# AES (Amino-terminal enhancer of split) in Homo sapiens

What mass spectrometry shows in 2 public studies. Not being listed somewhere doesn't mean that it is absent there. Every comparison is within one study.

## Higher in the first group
day 4 of differentiation vs day 0 iPSCs — human Ff-I01 iPSCs differentiated into hepatocyte-like cells in 2D culture — 1.8x (n=2)
day 7 of differentiation vs day 0 iPSCs — human Ff-I01 iPSCs differentiated into hepatocyte-like cells in 2D culture — 2.1x (n=3)
day 9 of differentiation vs day 0 iPSCs — human Ff-I01 iPSCs differentiated into hepatocyte-like cells in 2D culture — 1.7x (n=3)

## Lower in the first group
day 17 of differentiation vs day 0 iPSCs — human Ff-I01 iPSCs differentiated into hepatocyte-like cells in 2D culture — 2.3x (n=2)
day 21 of differentiation vs day 0 iPSCs — human Ff-I01 iPSCs differentiated into hepatocyte-like cells in 2D culture — 2.1x (n=3)

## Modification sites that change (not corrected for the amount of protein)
S140 phosphorylation (K7EQH5): vvDD-IL2 vaccinia virus infection vs mock — human PANC-1 pancreatic carcinoma cells — 1.4x lower (n=4)